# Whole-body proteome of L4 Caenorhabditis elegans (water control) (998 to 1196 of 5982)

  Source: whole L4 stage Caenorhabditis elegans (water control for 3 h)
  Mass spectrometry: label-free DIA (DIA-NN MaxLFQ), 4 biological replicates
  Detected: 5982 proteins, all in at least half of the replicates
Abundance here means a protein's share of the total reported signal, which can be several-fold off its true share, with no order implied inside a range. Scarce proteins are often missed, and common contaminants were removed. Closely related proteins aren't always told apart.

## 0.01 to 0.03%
  acox-1.1, Acyl-coenzyme A oxidase acox-1.1
  acox-1.2, Acyl-coenzyme A oxidase acox-1.2
  adsl-1, Adenylosuccinate lyase
  alx-1, Apoptosis-linked gene 2-interacting protein X 1
  arx-2, Actin-related protein 2
  arx-6, Probable actin-related protein 2/3 complex subunit 4
  B0261.4a
  B0350.2f
  bbln-1, Bublin coiled-coil protein
  bicd-1, Protein bicaudal D homolog
  C01F1.3a, NAD(P)-bd_dom domain-containing protein
  C04C11.2, Arrestin_C domain-containing protein
  C06G3.5a, A_deaminase domain-containing protein
  C09B8.6a, SHSP domain-containing protein
  C10G8.5b, Na_Ca_ex domain-containing protein
  C12D8.1a
  C16A3.3
  C17H12.1a, WD_REPEATS_REGION domain-containing protein
  C18F3.2b, Fibronectin type-III domain-containing protein
  C23H3.2a
  C25A1.4
  C25H3.9, NADH dehydrogenase [ubiquinone] 1 beta subcomplex subunit 5, mitochondrial
  C29F5.1
  C29F7.2a, CHK domain-containing protein
  C32D5.8b, Thioredoxin domain-containing protein
  C41G7.9a
  C44B7.8
  clp-1, Calpain clp-1
  cnx-1, Calnexin
  cor-1, Coronin-like protein cor-1
  cox-5A, Cytochrome c oxidase subunit 5A, mitochondrial
  cpi-2, Cystatin cpi-2
  csn-6, COP9 signalosome complex subunit 6
  cth-2, Putative cystathionine gamma-lyase 2
  ctl-1, Catalase-2
  cyc-2.2, Probable cytochrome c 2.2
  D1007.14
  D2030.5, VOC domain-containing protein
  D2063.3a
  decr-1.1, Uncharacterized oxidoreductase F53C11.3
  dhc-1, Dynein heavy chain, cytoplasmic
  dnpp-1, Aspartyl aminopeptidase
  dpy-23, AP-2 complex subunit mu
  elo-5, Long chain fatty acid elongase 5
  epi-1, Laminin-like protein epi-1
  F15D3.7
  F17A9.4, Oxidored_FMN domain-containing protein
  F20D1.3
  F20D1.9
  F21C10.9, N-acetyltransferase domain-containing protein
  F23B2.11
  F23C8.6
  F26E4.9
  F28B4.3
  F28H7.3, Lipase_3 domain-containing protein
  F32A5.2a, ShKT domain-containing protein
  F33C8.3, Tetraspanin
  F33D4.6b
  F35D11.4, CYTH domain-containing protein
  F37F2.2, Probable signal recognition particle 19 kDa protein
  F38B2.4, Adenylate kinase isoenzyme 1
  F40G9.3, E2 ubiquitin-conjugating enzyme
  F43C1.6
  F43D9.3a
  F44E7.9
  F45G2.8, Mitochondrial import inner membrane translocase subunit tim-16
  F47G9.1, GOLD domain-containing protein
  F48C1.6
  F48F7.1a, Protein argonaute
  F52E4.6
  F53A2.4, CS domain-containing protein
  F53B3.6
  F56A8.3a
  F56B3.11a, Mitochondrial import inner membrane translocase subunit Tim21
  F57B10.5, GOLD domain-containing protein
  F58E6.13a
  F58F6.1, Col_cuticle_N domain-containing protein
  fat-1, Omega-3 fatty acid desaturase fat-1
  fgt-1, Facilitated glucose transporter protein 1
  folt-2, Folate-like transporter 2
  glt-1, Excitatory amino acid transporter
  gmps-1, Probable GMP synthase [glutamine-hydrolyzing]
  gpdh-3, Probable glycerol-3-phosphate dehydrogenase, mitochondrial
  gst-42, Probable maleylacetoacetate isomerase
  gst-6, Probable glutathione S-transferase 6
  H34I24.2
  haly-1, Histidine ammonia-lyase
  hmg-12, High mobility group protein hmg-12
  inx-12, Innexin-12
  JC8.8
  K07C5.8a, Striatin domain-containing protein
  K07E3.4a, Formate--tetrahydrofolate ligase
  K08D10.3a
  K09E2.3
  K11H12.1, Putative bolA-like protein K11H12.1
  kin-1, cAMP-dependent protein kinase catalytic subunit
  kin-3, Casein kinase II subunit alpha
  lbp-4, Fatty acid-binding protein homolog 4
  let-721, Electron transfer flavoprotein-ubiquinone oxidoreductase, mitochondrial
  let-92, Serine/threonine-protein phosphatase 2A catalytic subunit
  lin-53, Probable histone-binding protein lin-53
  lys-2, Lysozyme-like protein 2
  M01E11.4c
  M01G5.3
  M05D6.6
  M153.1, Pyrroline-5-carboxylate reductase
  M88.5e
  manf-1, Mesencephalic astrocyte-derived neurotrophic factor homolog
  mec-12, Tubulin alpha-3 chain
  mrps-17, Small ribosomal subunit protein uS17m
  mrps-18C, Large ribosomal subunit protein uL3m
  nduo-1, NADH-ubiquinone oxidoreductase chain 1
  nsf-1, Vesicle-fusing ATPase
  paic-1, Probable multifunctional protein ADE2
  pat-12, Protein pat-12
  pat-3, Integrin beta pat-3
  pat-4, Integrin-linked protein kinase homolog pat-4
  pfd-3, Probable prefoldin subunit 3
  pfd-5, Probable prefoldin subunit 5
  pgam-5, Serine/threonine-protein phosphatase Pgam5, mitochondrial
  plin-1, Perilipin-1 homolog
  ppm-1.A, Protein phosphatase ppm-1.A
  prp-8, Pre-mRNA-splicing factor 8 homolog
  R05H5.3, Thioredoxin domain-containing protein
  R07E3.1a
  R102.4, Uncharacterized protein R102.4
  R11E3.8a, Acylaminoacyl-peptidase
  R12E2.11, Orotate phosphoribosyltransferase
  R53.5, Peroxiredoxin-like 2A
  rnp-4, RNA-binding protein rnp-4
  rpia-1, Probable-ribose 5-phosphate isomerase
  rps-12, Small ribosomal subunit protein eS12
  ruvb-1, RuvB-like 1
  ruvb-2, RuvB-like 2
  sar-1, Small COPII coat GTPase SAR1
  skr-1, Skp1-related protein
  snf-3, Sodium- and chloride-dependent betaine transporter
  snr-3, Probable small nuclear ribonucleoprotein Sm D1
  snr-6, Probable small nuclear ribonucleoprotein E
  spt-16, FACT complex subunit spt-16
  srpa-72, Signal recognition particle subunit SRP72
  T01B7.5a, Sas10 domain-containing protein
  T04G9.3, L-type lectin-like domain-containing protein
  T08A9.9, Saposin B-type domain-containing protein
  T14D7.1, Alanine--glyoxylate aminotransferase
  T25B6.2
  T25C12.3
  T26C12.1, 2-hydroxyacyl-CoA lyase 2
  T27A1.5a, Aa_trans domain-containing protein
  T27A3.2a, Ubiquitin carboxyl-terminal hydrolase
  T28C6.4, Col_cuticle_N domain-containing protein
  T28D9.1, Uncharacterized protein T28D9.1
  tax-6, Serine/threonine-protein phosphatase 2B catalytic subunit
  tin-44, Probable mitochondrial import inner membrane translocase subunit tin-44
  tomm-70, Mitochondrial import receptor subunit tomm-70
  tpp-2, Tripeptidyl-peptidase 2
  tsfm-1, Elongation factor Ts, mitochondrial
  tth-1, Thymosin beta
  ubc-13, Ubiquitin-conjugating enzyme E2 13
  ubc-7, Probable ubiquitin-conjugating enzyme E2 7
  ubh-4, Ubiquitin carboxyl-terminal hydrolase ubh-4
  ubl-5, Ubiquitin-like protein 5
  ubxn-1, UBX domain-containing protein 1
  ugt-46, Putative UDP-glucuronosyltransferase ugt-46
  unc-116, Kinesin heavy chain
  usp-14, Ubiquitin carboxyl-terminal hydrolase 14
  W01A8.4, NADH dehydrogenase [ubiquinone] 1 beta subcomplex subunit 4
  W04C9.4
  W04G3.2
  W06A7.2a
  W06A7.3b, Reticulon-like protein
  W09C5.1, Ribosome biogenesis protein NSA2 homolog
  W09D10.3
  Y24F12A.2a
  Y38C1AA.11, Thioredoxin domain-containing protein
  Y43F8B.1d
  Y43F8C.13, Nucleoside hydrolase
  Y43F8C.8
  Y48G8AL.11a
  Y49E10.2, Glutaredoxin domain-containing protein
  Y51A2D.9a
  Y53F4B.29
  Y53G8AR.6, SAP domain-containing protein
  Y54E10A.11, E3 ubiquitin-protein ligase listerin
  Y57G11A.1b, LIM zinc-binding domain-containing protein
  Y57G11C.24g, SH3 domain-containing protein
  Y59A8B.10a, KH domain-containing protein
  Y71F9B.2, Phosphatidate cytidylyltransferase, mitochondrial
  Y71H2AR.1, Thioredoxin domain-containing protein 17
  Y80D3A.1, Tryptophan--tRNA ligase
  Y80D3A.2a, AAA_12 domain-containing protein
  ZC247.1
  ZC434.8, Probable arginine kinase ZC434.8
  ZK1055.7
  ZK1058.9a
  ZK1236.5, Uncharacterized protein ZK1236.5
  ZK1321.4a, PDZ domain-containing protein
  ZK512.2, Probable ATP-dependent RNA helicase DDX55 homolog
  ZK550.3, Peptidase_M3 domain-containing protein